== Pentatricopeptide repeat-containing protein 2, mitochondrial (PTCD2), Macaca fascicularis [A0A7N9CFC3] ==

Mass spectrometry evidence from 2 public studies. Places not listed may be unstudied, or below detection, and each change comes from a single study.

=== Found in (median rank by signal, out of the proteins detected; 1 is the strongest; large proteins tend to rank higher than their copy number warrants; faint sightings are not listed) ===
spinal cord; rank 3300 of 5200 (1 study)
cerebral cortex; rank 3600 of 5300 (1 study)

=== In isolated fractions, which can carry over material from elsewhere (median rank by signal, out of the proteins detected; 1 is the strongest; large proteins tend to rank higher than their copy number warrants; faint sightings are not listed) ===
cerebral cortex, synaptosomes; rank 1700 of 7900 (1 study)